**MFGE8 (Lactadherin), Sus scrofa**

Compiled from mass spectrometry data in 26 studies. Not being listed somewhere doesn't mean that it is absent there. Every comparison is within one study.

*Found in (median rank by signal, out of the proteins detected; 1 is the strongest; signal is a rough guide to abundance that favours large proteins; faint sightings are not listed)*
* sperm | rank 14 of 1500 (2 studies, 4 to 25)
* sperm | rank 20 of 1700 (1 study)
* cartilage | rank 15 of 54 (1 study)
* articular cartilage | rank 54 of 520 (1 study)
* artery | rank 180 of 2100 (1 study)
* anterior pituitary cells | rank 420 of 6400 (1 study)
* breast | rank 320 of 2200 (1 study)
* oocytes | rank 480 of 1700 (1 study)
* glomerulus | rank 520 of 1400 (1 study)
* proximal colon | rank 1300 of 3500 (1 study)
* endometrium | rank 1700 of 5100 (1 study)
* pituitary gland | rank 2200 of 6400 (1 study)
* lung | rank 1900 of 4600 (1 study)
* longissimus dorsi muscle | rank 2100 of 5100 (1 study)
* granulosa cells | rank 1800 of 3700 (2 studies, 1400 to 2200)
* skeletal muscle | rank 1700 of 3000 (1 study)
* right ventricle | rank 2300 of 5000 (1 study)
* left ventricle | rank 2500 of 5000 (1 study)
* left atrium | rank 2600 of 5200 (1 study)
* lung lower lobe | rank 2100 of 3200 (1 study)
* right atrium | rank 2700 of 5200 (1 study)
* pancreatic ductal organoids | rank 4600 of 8300 (1 study)

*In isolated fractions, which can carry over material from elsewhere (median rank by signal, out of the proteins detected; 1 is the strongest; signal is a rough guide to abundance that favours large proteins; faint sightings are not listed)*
* milk, extracellular vesicles | rank 1 of 280 (1 study)
* seminal plasma, extracellular vesicles | rank 60 of 1500 (4 studies, 46 to 190)

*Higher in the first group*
* 360 days vs 60 days of age, in backfat of Ningxiang barrow pigs: 1.7× (n=3)

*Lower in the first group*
* 6 months vs 0 months old, large-body Lijiang pigs, in longissimus dorsi muscle of large-body Lijiang pigs: 1.7× (n=3)